Title: DNA-directed RNA polymerase, beta' subunit (rpoC) in Azotobacter vinelandii

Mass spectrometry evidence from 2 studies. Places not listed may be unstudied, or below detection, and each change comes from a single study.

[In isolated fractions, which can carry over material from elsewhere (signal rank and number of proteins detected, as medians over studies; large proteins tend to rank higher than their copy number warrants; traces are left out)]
- cultured cells, partially purified extract; no. 58 of 1300 (1 study)
- cultured cells, outer membrane; no. 81 of 430 (1 study)
- cultured cells, cytoplasm; no. 170 of 750 (1 study)